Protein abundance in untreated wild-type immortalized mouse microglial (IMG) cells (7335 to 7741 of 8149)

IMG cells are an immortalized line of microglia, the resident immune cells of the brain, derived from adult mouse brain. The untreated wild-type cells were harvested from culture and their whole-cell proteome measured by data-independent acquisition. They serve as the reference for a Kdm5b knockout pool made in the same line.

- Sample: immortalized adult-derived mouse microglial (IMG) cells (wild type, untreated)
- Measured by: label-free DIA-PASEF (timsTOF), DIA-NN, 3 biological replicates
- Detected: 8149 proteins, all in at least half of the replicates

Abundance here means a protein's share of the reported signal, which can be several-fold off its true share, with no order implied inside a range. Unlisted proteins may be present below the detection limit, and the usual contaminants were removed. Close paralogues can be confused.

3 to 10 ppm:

| gene | protein name |
| --- | --- |
| 4933434E20Rik | RIKEN cDNA 4933434E20 gene |
| A630089N07Rik | RIKEN cDNA A630089N07 gene |
| Abcb4 | Phosphatidylcholine translocator ABCB4 |
| Acap3 | ArfGAP with coiled-coil, ankyrin repeat and PH domains 3 |
| Acss1 | Acetyl-coenzyme A synthetase 2-like, mitochondrial |
| Adcyap1r1 | Pituitary adenylate cyclase-activating polypeptide type I receptor |
| Adipor1 | Adiponectin receptor protein 1 |
| Airim | AFG2-interacting ribosome maturation factor |
| Akap7 | A-kinase anchor protein 7 isoform gamma |
| Akna | Microtubule organization protein AKNA |
| Alg12 | Dol-P-Man:Man(7)GlcNAc(2)-PP-Dol alpha-1,6-mannosyltransferase |
| Ankrd13c | Ankyrin repeat domain-containing protein 13C |
| Ap3b2 | AP-3 complex subunit beta-2 |
| Arel1 | Apoptosis-resistant E3 ubiquitin protein ligase 1 |
| Arhgap19 | Rho GTPase-activating protein 19 |
| Arhgap24 | Rho GTPase-activating protein 24 |
| Arhgap31 | Rho GTPase-activating protein 31 |
| Arhgef10 | Rho guanine nucleotide exchange factor 10 |
| Armc5 | Armadillo repeat-containing protein 5 |
| Arv1 | Protein ARV1 |
| Aspm | Abnormal spindle-like microcephaly-associated protein homolog |
| Asxl1 | Polycomb group protein ASXL1 |
| Atg16l2 | Protein Atg16l2 |
| Atn1 | Atrophin-1 |
| Atp2a3 | Sarcoplasmic/endoplasmic reticulum calcium ATPase 3 |
| Atraid | All-trans retinoic acid-induced differentiation factor |
| Atxn1 | Ataxin-1 |
| B3galnt2 | UDP-GalNAc:beta-1,3-N-acetylgalactosaminyltransferase 2 |
| Bcl6 | B-cell lymphoma 6 protein homolog |
| Bcor | BCL-6 corepressor |
| Bcorl1 | BCL-6 corepressor-like protein 1 |
| Bdp1 | Transcription factor TFIIIB component B'' homolog |
| Bhlhe40 | Class E basic helix-loop-helix protein 40 |
| Bin3 | Bridging integrator 3 |
| Bmal1 | Basic helix-loop-helix ARNT-like protein 1 |
| Bora | Protein aurora borealis |
| Braf | Serine/threonine-protein kinase B-raf |
| Bsn | Protein bassoon |
| C1qb | Complement C1q subcomponent subunit B |
| C2cd3 | C2 domain-containing protein 3 |
| Casd1 | N-acetylneuraminate (7)9-O-acetyltransferase |
| Cbx6 | Chromobox protein homolog 6 |
| Ccdc126 | Coiled-coil domain-containing protein 126 |
| Ccdc61 | Centrosomal protein CCDC61 |
| Ccnb2 | G2/mitotic-specific cyclin-B2 |
| Ccnyl1 | Cyclin-Y-like protein 1 |
| Cd300lb | CMRF35-like molecule 7 |
| Cdadc1 | Cytidine and dCMP deaminase domain-containing protein 1 |
| Cdca2 | Cell division cycle-associated protein 2 |
| Cdca5 | Sororin |
| Ceacam1 | Cell adhesion molecule CEACAM1 |
| Cenpo | Centromere protein O |
| Cenpp | Centromere protein P |
| Cenpt | Centromere protein T |
| Cep120 | Centrosomal protein of 120 kDa |
| Cep128 | Centrosomal protein of 128 kDa |
| Cep135 | Centrosomal protein of 135 kDa |
| Cep162 | Centrosomal protein of 162 kDa |
| Cep250 | Centrosome-associated protein CEP250 |
| Cep290 | Centrosomal protein of 290 kDa |
| Cers4 | Ceramide synthase 4 |
| Cflar | CASP8 and FADD-like apoptosis regulator |
| Chd9 | Chromodomain-helicase-DNA-binding protein 9 |
| Chml | Rab proteins geranylgeranyltransferase component A 2 |
| Chpf2 | Hexosyltransferase |
| Chtf8 | Chromosome transmission fidelity protein 8 homolog |
| Cib1 | Calcium and integrin-binding protein 1 |
| Clec5a | C-type lectin domain family 5 member A |
| Clock | Circadian locomoter output cycles protein kaput |
| Clspn | Claspin |
| Cluap1 | Clusterin-associated protein 1 |
| COA4 | Cytochrome c oxidase assembly factor 4 homolog, mitochondrial |
| Coa8 | Cytochrome c oxidase assembly factor 8 |
| Col11a1 | Collagen alpha-1(XI) chain |
| Coprs | Coordinator of PRMT5 and differentiation stimulator |
| Cox19 | Cytochrome c oxidase assembly protein COX19 |
| Ctnnb1 | Catenin beta-1 |
| Ctsf | Cathepsin F |
| Ctso | Cathepsin O |
| Cul9 | Cullin-9 |
| Cyth2 | Cytohesin-2 |
| Dcaf4 | DDB1 and CUL4-associated factor 4 |
| Dcaf6 | DDB1- and CUL4-associated factor 6 |
| Dcun1d4 | DCN1-like protein 4 |
| Dennd1c | DENN domain-containing protein 1C |
| Dennd2b | DENN domain-containing protein 2B |
| Dennd2d | DENN domain-containing protein 2D |
| Dennd3 | DENN domain-containing protein 3 |
| Dgkd | Diacylglycerol kinase delta |
| Dolk | Dolichol kinase |
| Dtl | Denticleless protein homolog |
| Dtnb | Dystrobrevin beta |
| Edil3 | EGF-like repeat and discoidin I-like domain-containing protein 3 |
| Eed | Polycomb protein EED |
| Elac1 | Zinc phosphodiesterase ELAC protein 1 |
| Elk3 | ETS domain-containing protein Elk-3 |
| Endov | Endonuclease V |
| Enox2 | Ecto-NOX disulfide-thiol exchanger 2 |
| Enpp4 | Bis(5'-adenosyl)-triphosphatase enpp4 |
| Etfbkmt | Electron transfer flavoprotein beta subunit lysine methyltransferase |
| Extl3 | Exostosin-like 3 |
| Fam193a | Protein FAM193A |
| Fam222b | Protein FAM222B |
| Fancl | E3 ubiquitin-protein ligase FANCL |
| Fbxo45 | F-box/SPRY domain-containing protein 1 |
| Fbxo5 | F-box only protein 5 |
| Fbxo9 | F-box only protein 9 |
| Fbxw9 | F-box and WD-40 domain protein 9 |
| Fdxacb1 | Ferredoxin-fold anticodon-binding domain-containing protein 1 homolog |
| Fggy | FGGY carbohydrate kinase domain-containing protein |
| Fhip2b | FHF complex subunit HOOK-interacting protein 2B |
| Fignl1 | Fidgetin-like protein 1 |
| Fkbpl | FK506-binding protein-like |
| Flywch1 | FLYWCH-type zinc finger-containing protein 1 |
| Frmpd4 | FERM and PDZ domain-containing protein 4 |
| Fut8 | Alpha-(1,6)-fucosyltransferase |
| Fzd7 | Frizzled-7 |
| Gas2 | Growth arrest-specific protein 2 |
| Gas2l1 | GAS2-like protein 1 |
| Gatad1 | GATA zinc finger domain-containing protein 1 |
| Glb1l | Beta-galactosidase-1-like protein |
| Gm14296 | Predicted gene 14296 |
| Gm49359 | Predicted gene, 49359 |
| Gna15 | Guanine nucleotide-binding protein subunit alpha-15 |
| Gpatch2 | G patch domain-containing protein 2 |
| Gpatch3 | G patch domain-containing protein 3 |
| Gpr155 | Lysosomal cholesterol signaling protein |
| Gpr84 | G-protein coupled receptor 84 |
| Hbp1 | HMG box-containing protein 1 |
| Herpud2 | Homocysteine-responsive endoplasmic reticulum-resident ubiquitin-like domain member 2 protein |
| Hhex | Hematopoietically-expressed homeobox protein Hhex |
| Hivep3 | Transcription factor HIVEP3 |
| Hmces | Abasic site processing protein HMCES |
| Hmg20b | SWI/SNF-related matrix-associated actin-dependent regulator of chromatin subfamily E member 1-related |
| Hmgxb4 | HMG box domain-containing 4 |
| Hook1 | Protein Hook homolog 1 |
| Icoslg | ICOS ligand |
| Idnk | Probable gluconokinase |
| Ier5 | Immediate early response gene 5 protein |
| Ifngr1 | Interferon gamma receptor 1 |
| Ift52 | Intraflagellar transport protein 52 homolog |
| Ift56 | Intraflagellar transport protein 56 |
| Iftap | Intraflagellar transport-associated protein |
| Il6st | Interleukin-6 receptor subunit beta |
| Inpp4b | Type II inositol 3,4-bisphosphate 4-phosphatase |
| Insrr | Insulin receptor-related protein |
| Ints6l | Integrator complex subunit 6-like |
| Invs | Inversin |
| Iqcb1 | IQ calmodulin-binding motif-containing protein 1 |
| Irf9 | Interferon regulatory factor 9 |
| Irs2 | Insulin receptor substrate 2 |
| Itgb1bp1 | Integrin beta-1-binding protein 1 |
| Itpripl1 | Inositol 1,4,5-trisphosphate receptor-interacting protein-like 1 |
| Jade3 | Protein Jade-3 |
| Jak2 | Tyrosine-protein kinase JAK2 |
| Josd2 | Josephin-2 |
| Katnal2 | Katanin p60 ATPase-containing subunit A-like 2 |
| Katnbl1 | KATNB1-like protein 1 |
| Katnip | Katanin-interacting protein |
| Kbtbd7 | Kelch repeat and BTB (POZ) domain-containing 7 |
| Kctd21 | BTB/POZ domain-containing protein KCTD21 |
| Kctd3 | BTB/POZ domain-containing protein KCTD3 |
| Kctd5 | BTB/POZ domain-containing protein KCTD5 |
| Kdm7a | Lysine-specific demethylase 7A |
| Khk | Ketohexokinase |
| Kiaa1328 | Protein hinderin |
| Kif7 | Kinesin-like protein KIF7 |
| Klhdc3 | Kelch domain-containing protein 3 |
| Klhl12 | Kelch-like protein 12 |
| Klhl18 | Kelch-like protein 18 |
| Klhl2 | Kelch-like protein 2 |
| Klhl20 | Kelch-like protein 20 |
| Krcc1 | Lysine-rich coiled-coil protein 1 |
| Krt8 | Keratin, type II cytoskeletal 8 |
| Laptm4a | Lysosomal-associated transmembrane protein 4A |
| Laptm5 | Lysosomal-associated transmembrane protein 5 |
| Lin37 | Protein lin-37 homolog |
| Lins1 | Protein Lines homolog 1 |
| Lmo2 | Rhombotin-2 |
| Lnx2 | Ligand of Numb protein X 2 |
| Lpin1 | Phosphatidate phosphatase LPIN1 |
| Lrp10 | Low-density lipoprotein receptor-related protein 10 |
| Lrr1 | Leucine-rich repeat protein 1 |
| Lrrc45 | Leucine-rich repeat-containing protein 45 |
| Lto1 | Protein LTO1 homolog |
| Mafb | Transcription factor MafB |
| Map1b | Microtubule-associated protein 1B |
| Mastl | Serine/threonine-protein kinase greatwall |
| Mbtps2 | Membrane-bound transcription factor site-2 protease |
| Mcm9 | DNA helicase MCM9 |
| Med26 | Mediator of RNA polymerase II transcription subunit 26 |
| Med30 | Mediator of RNA polymerase II transcription subunit 30 |
| Med7 | Mediator of RNA polymerase II transcription subunit 7 |
| Med8 | Mediator of RNA polymerase II transcription subunit 8 |
| Mettl4 | N(6)-adenine-specific methyltransferase METTL4 |
| Mfap3 | Microfibril-associated glycoprotein 3 |
| Mfsd6 | Major facilitator superfamily domain-containing protein 6 |
| Micall1 | MICAL-like protein 1 |
| Midn | Midnolin |
| Mknk2 | MAP kinase-interacting serine/threonine-protein kinase 2 |
| Mmachc | Cyanocobalamin reductase / alkylcobalamin dealkylase |
| Mmadhc | Cobalamin trafficking protein CblD |
| Mnd1 | Meiotic nuclear division protein 1 homolog |
| Mob3c | MOB kinase activator 3C |
| Mospd1 | Motile sperm domain-containing protein 1 |
| Mrs2 | Magnesium transporter MRS2 homolog, mitochondrial |
| Mtbp | Mdm2-binding protein |
| Mtfr2 | Mitochondrial fission regulator 2 |
| Mus81 | Structure-specific endonuclease subunit MUS81 |
| Myo9a | Unconventional myosin-IXa |
| N4bp2l1 | NEDD4-binding protein 2-like 1 |
| Nadsyn1 | Glutamine-dependent NAD(+) synthetase |
| Ndrg4 | Protein NDRG4 |
| Nedd9 | Enhancer of filamentation 1 |
| Neurl2 | Neuralized-like protein 2 |
| Neurl4 | Neuralized-like protein 4 |
| Nfe2l2 | Nuclear factor erythroid 2-related factor 2 |
| Nfkbie | NF-kappa-B inhibitor epsilon |
| Nmnat1 | Nicotinamide/nicotinic acid mononucleotide adenylyltransferase 1 |
| Nmrk1 | Nicotinamide riboside kinase 1 |
| Npl | N-acetylneuraminate lyase |
| Nr1h2 | Oxysterols receptor LXR-beta |
| Nrros | Transforming growth factor beta activator LRRC33 |
| Nsun3 | tRNA (cytosine(34)-C(5))-methyltransferase, mitochondrial |
| Nuak2 | NUAK family SNF1-like kinase 2 |
| Nudt22 | Uridine diphosphate glucose pyrophosphatase NUDT22 |
| Nuf2 | Kinetochore protein Nuf2 |
| Opcml | Opioid-binding protein/cell adhesion molecule-like |
| Orc6 | Origin recognition complex subunit 6 |
| P4ha2 | Prolyl 4-hydroxylase subunit alpha-2 |
| Pagr1a | PAXIP1-associated glutamate-rich protein 1A |
| Panx1 | Pannexin-1 |
| Papss2 | Bifunctional 3'-phosphoadenosine 5'-phosphosulfate synthase 2 |
| Paqr3 | Progestin and adipoQ receptor family member 3 |
| Pard6b | Partitioning defective 6 homolog beta |
| Parp16 | Protein mono-ADP-ribosyltransferase PARP16 |
| PcgF3 | Polycomb group RING finger protein 3 |
| Pcnx3 | Pecanex-like protein 3 |
| Pdcd7 | Programmed cell death protein 7 |
| Phf20 | PHD finger protein 20 |
| Phldb1 | Pleckstrin homology-like domain family B member 1 |
| Phlpp2 | PH domain leucine-rich repeat-containing protein phosphatase 2 |
| Phyh | Phytanoyl-CoA dioxygenase, peroxisomal |
| Pibf1 | Progesterone immunomodulatory-binding factor 1 |
| Pimreg | Protein PIMREG |
| Pja2 | E3 ubiquitin-protein ligase Praja-2 |
| Pkd2 | Polycystin-2 |
| Plaur | Urokinase plasminogen activator surface receptor |
| Plcd3 | 1-phosphatidylinositol 4,5-bisphosphate phosphodiesterase delta-3 |
| Plekhm3 | Pleckstrin homology domain-containing family M member 3 |
| Plk2 | Serine/threonine-protein kinase PLK2 |
| Plpp2 | Phospholipid phosphatase 2 |
| Pmf1 | Polyamine-modulated factor 1 |
| Poc5 | Centrosomal protein POC5 |
| Poll | DNA polymerase lambda |
| Pomt2 | Protein O-mannosyl-transferase 2 |
| Ppip5k1 | Inositol hexakisphosphate and diphosphoinositol-pentakisphosphate kinase 1 |
| Ppm1d | Protein phosphatase 1D |
| Pram1 | PML-RARA-regulated adapter molecule 1 |
| Prdm15 | PR domain zinc finger protein 15 |
| Prkab2 | 5'-AMP-activated protein kinase subunit beta-2 |
| Prkx | cAMP-dependent protein kinase catalytic subunit PRKX |
| Prr11 | Proline-rich protein 11 |
| Prr14l | Proline-rich 14-like |
| Prr3 | Proline-rich protein 3 |
| Ptafr | Platelet-activating factor receptor |
| Ptprs | Receptor-type tyrosine-protein phosphatase S |
| Pwwp3a | PWWP domain-containing DNA repair factor 3A |
| Q8C3W1 | Uncharacterized protein C1orf198 homolog |
| Qser1 | Glutamine and serine-rich protein 1 |
| Rab19 | Ras-related protein Rab-19 |
| Rasa2 | Ras GTPase-activating protein 2 |
| Rasal1 | RasGAP-activating-like protein 1 |
| Rassf3 | Ras association domain-containing protein 3 |
| Rcan1 | Calcipressin-1 |
| Rcan3 | Calcipressin-3 |
| Resf1 | Retroelement silencing factor 1 |
| Rfwd3 | E3 ubiquitin-protein ligase RFWD3 |
| Rgl1 | Ral guanine nucleotide dissociation stimulator-like 1 |
| Ric8b | Chaperone Ric-8B |
| Ripor1 | Rho family-interacting cell polarization regulator 1 |
| Rmnd5b | E3 ubiquitin-protein transferase RMND5B |
| Rnf135 | E3 ubiquitin-protein ligase RNF135 |
| Rnf146 | E3 ubiquitin-protein ligase RNF146 |
| Rnf169 | E3 ubiquitin-protein ligase RNF169 |
| Rnf4 | E3 ubiquitin-protein ligase RNF4 |
| Rnf6 | E3 ubiquitin-protein ligase RNF6 |
| Rnft1 | E3 ubiquitin-protein ligase RNFT1 |
| Rpusd1 | RNA pseudouridylate synthase domain-containing protein 1 |
| Rrad | GTP-binding protein RAD |
| Rras2 | Ras-related protein R-Ras2 |
| Rxra | Retinoic acid receptor RXR-alpha |
| Samd9l | Sterile alpha motif domain-containing protein 9-like |
| Scmh1 | Polycomb protein SCMH1 |
| Sdccag8 | Serologically defined colon cancer antigen 8 homolog |
| Selenoh | Selenoprotein H |
| Selenos | Selenoprotein S |
| Serac1 | Protein SERAC1 |
| Setdb2 | Histone-lysine N-methyltransferase SETDB2 |
| Sgo2a | Shugoshin 2A |
| Sgtb | Small glutamine-rich tetratricopeptide repeat-containing protein beta |
| Sh3rf1 | E3 ubiquitin-protein ligase SH3RF1 |
| Sike1 | Suppressor of IKBKE 1 |
| Sipa1l2 | Signal-induced proliferation-associated 1-like protein 2 |
| Slc30a4 | Probable proton-coupled zinc antiporter SLC30A4 |
| Slc4a10 | Sodium-driven chloride bicarbonate exchanger |
| Slx4ip | Protein SLX4IP |
| Smim10l1 | Small integral membrane protein 10-like 1 |
| Smyd4 | Protein-lysine N-methyltransferase SMYD4 |
| Snapc4 | snRNA-activating protein complex subunit 4 |
| Snrk | SNF-related serine/threonine-protein kinase |
| Snrnp35 | U11/U12 small nuclear ribonucleoprotein 35 kDa protein |
| Snrnp48 | U11/U12 small nuclear ribonucleoprotein 48 kDa protein |
| Snx13 | Sorting nexin-13 |
| Sos2 | Son of sevenless homolog 2 |
| Spc24 | Kinetochore protein Spc24 |
| Spef2 | Sperm flagellar protein 2 |
| Spire1 | Protein spire homolog 1 |
| Spred2 | Sprouty-related, EVH1 domain-containing protein 2 |
| Sprtn | DNA-dependent metalloprotease SPRTN |
| Srebf2 | Sterol regulatory element-binding protein 2 |
| Srek1ip1 | Protein SREK1IP1 |
| Srr | Serine racemase |
| Ssh1 | Protein phosphatase Slingshot homolog 1 |
| St3gal4 | CMP-N-acetylneuraminate-beta-galactosamide-alpha-2,3-sialyltransferase 4 |
| St8sia4 | CMP-N-acetylneuraminate-poly-alpha-2,8-sialyltransferase |
| Stard8 | StAR-related lipid transfer protein 8 |
| Styx | Serine/threonine/tyrosine-interacting protein |
| Sugp2 | SURP and G-patch domain-containing protein 2 |
| Syn1 | Synapsin-1 |
| Taf8 | Transcription initiation factor TFIID subunit 8 |
| Tal1 | T-cell acute lymphocytic leukemia protein 1 homolog |
| Talpid3 | Protein TALPID3 |
| Tars3 | Threonine--tRNA ligase 2, cytoplasmic |
| Tasl | TLR adapter interacting with SLC15A4 on the lysosome |
| Tcf19 | Transcription factor 19-like protein |
| Tesk1 | Dual specificity testis-specific protein kinase 1 |
| Tfpt | TCF3 fusion partner homolog |
| Tgif1 | Homeobox protein TGIF1 |
| Ticam1 | TIR domain-containing adapter molecule 1 |
| Tmc6 | Transmembrane channel-like protein 6 |
| Tmem158 | Transmembrane protein 158 |
| Tmem161a | Transmembrane protein 161A |
| Tmem185b | Transmembrane protein 185B |
| Tmem219 | Insulin-like growth factor-binding protein 3 receptor |
| Tmem50a | Transmembrane protein 50A |
| Tnfrsf1a | Tumor necrosis factor receptor superfamily member 1A |
| Tnip3 | TNFAIP3-interacting protein 3 |
| Tp53bp2 | Apoptosis-stimulating of p53 protein 2 |
| Traf3 | TNF receptor-associated factor 3 |
| Trappc14 | Trafficking protein particle complex subunit 14 |
| Trhde | Thyrotropin-releasing hormone-degrading ectoenzyme |
| Trmt2b | tRNA (uracil-5-)-methyltransferase homolog B |
| Tspan10 | Tetraspanin-10 |
| Ttc32 | Tetratricopeptide repeat protein 32 |
| Twsg1 | Twisted gastrulation protein homolog 1 |
| U2af1l4 | Splicing factor U2AF 26 kDa subunit |
| Ube2d2 | Ubiquitin-conjugating enzyme E2 D2 |
| Ubxn2a | UBX domain-containing protein 2A |
| Ubxn8 | UBX domain-containing protein 8 |
| Uhmk1 | Serine/threonine-protein kinase Kist |
| Unkl | Putative E3 ubiquitin-protein ligase UNKL |
| Usp35 | Ubiquitin-specific peptidase 35 |
| Usp37 | Ubiquitin carboxyl-terminal hydrolase 37 |
| Usp42 | Ubiquitin carboxyl-terminal hydrolase 42 |
| Usp54 | Ubiquitin carboxyl-terminal hydrolase 54 |
| Utp14b | U3 small nucleolar RNA-associated protein 14 homolog B |
| Uvssa | UV-stimulated scaffold protein A |
| Vav2 | Guanine nucleotide exchange factor VAV2 |
| Vegfa | Vascular endothelial growth factor A, long form |
| Vgll4 | Transcription cofactor vestigial-like protein 4 |
| Vps54 | Vacuolar protein sorting-associated protein 54 |
| Vti1a | Vesicle transport through interaction with t-SNAREs homolog 1A |
| Wee1 | Wee1-like protein kinase |
| Whamm | WASP homolog-associated protein with actin, membranes and microtubules |
| Wrap73 | WD repeat-containing protein WRAP73 |
| Wsb1 | WD repeat and SOCS box-containing protein 1 |
| Wwp1 | NEDD4-like E3 ubiquitin-protein ligase WWP1 |
| Zbtb10 | Zinc finger and BTB domain-containing 10 |
| Zbtb2 | Zinc finger and BTB domain-containing 2 |
| Zbtb38 | CtBP-interacting BTB zinc finger protein |
| Zbtb43 | Zinc finger and BTB domain-containing protein 43 |
| Zc3h12a | Endoribonuclease ZC3H12A |
| Zdhhc12 | Palmitoyltransferase ZDHHC12 |
| Zdhhc14 | Palmitoyltransferase ZDHHC14 |
| Zdhhc16 | Palmitoyltransferase ZDHHC16 |
| Zdhhc9 | Palmitoyltransferase ZDHHC9 |
| Zfp160 | Zinc finger protein 160 |
| Zfp26 | Zinc finger protein 26 |
| Zfp266 | Zinc finger protein 266 |
| Zfp273 | Zinc finger protein 273 |
| Zfp280b | Zinc finger protein 280B |
| Zfp358 | Zinc finger protein 358 |
| Zfp407 | Zinc finger protein 407 |
| Zfp41 | Zinc finger protein 41 |
| Zfp64 | Zinc finger protein 64 |
| Zfp646 | Zinc finger protein 646 |
| Zfp84 | Zinc finger protein 84 |
| Zfp953 | Zinc finger protein 953 |
| Zfp955b | Zinc finger protein 955B |
| Zfyve21 | Zinc finger FYVE domain-containing protein 21 |
| Zfyve27 | Protrudin |
| Zhx3 | Zinc fingers and homeoboxes protein 3 |
| Zmym5 | Zinc finger MYM-type protein 5 |
| Znf276 | Zinc finger protein 276 |
| Znf335 | Zinc finger protein 335 |
| Zranb3 | DNA annealing helicase and endonuclease ZRANB3 |